## YMR155W Uncharacterized membrane protein YMR155W, Saccharomyces cerevisiae [Q03795]

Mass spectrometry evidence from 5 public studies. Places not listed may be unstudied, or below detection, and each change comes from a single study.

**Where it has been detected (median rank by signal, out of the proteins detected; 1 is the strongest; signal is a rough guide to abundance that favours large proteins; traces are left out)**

  cultured cells — rank 2500 of 4600 (2 studies, 1700 to 3300)

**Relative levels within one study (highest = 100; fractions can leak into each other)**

  fractions of cultured cells: ER membranes, Rtn1 immunoisolation 100, carbonate-washed membranes 42, crude membranes 18, whole 6
  fractions of cultured cells: 78,000 g pellet 100, cytosol 26, 12,000 g pellet 24, 6,000 g pellet 22, down to 1,000 g pellet 19

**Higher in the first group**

  vps1 deletion vs wild type, in vacuoles isolated from Saccharomyces cerevisiae cells: 3.7x (n=3)

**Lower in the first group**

  2 ug/ml tunicamycin (3 h) vs untreated, in whole-cell homogenate of Saccharomyces cerevisiae (strain SSY122) cells grown in SCD medium: quantified only in untreated (n=3)

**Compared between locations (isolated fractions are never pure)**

  Elo3-isolated ER membranes vs whole cell lysate, in Saccharomyces cerevisiae cells expressing Elo3 bait grown in SCD complete medium: 11x higher (n=3)
  Rtn1-isolated ER membranes vs whole cell lysate, in Saccharomyces cerevisiae cells expressing Rtn1 bait grown in SCD complete medium: 9.6x higher (n=3)

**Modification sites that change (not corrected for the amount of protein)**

  S280 phosphorylation (Q03795): nitrogen starvation vs exponential growth, wild type, in Saccharomyces cerevisiae wild-type cells grown in synthetic dextrose complete medium: 2.6x lower (n=6)